Title: Glycine max LOC100802789 phosphoglucomutase (alpha-D-glucose-1,6-bisphosphate-dependent)

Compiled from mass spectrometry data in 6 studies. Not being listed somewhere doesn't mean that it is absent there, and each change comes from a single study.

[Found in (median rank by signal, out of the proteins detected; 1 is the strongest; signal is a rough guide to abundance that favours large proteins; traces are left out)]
  root — no. 54 of 5500 (1 study)
  alternative protein food — no. 250 of 4300 (1 study)
  seed — no. 300 of 3500 (1 study)
  radicle — no. 1400 of 3100 (1 study)
  leaf — no. 1900 of 4500 (2 studies, 160 to 3500)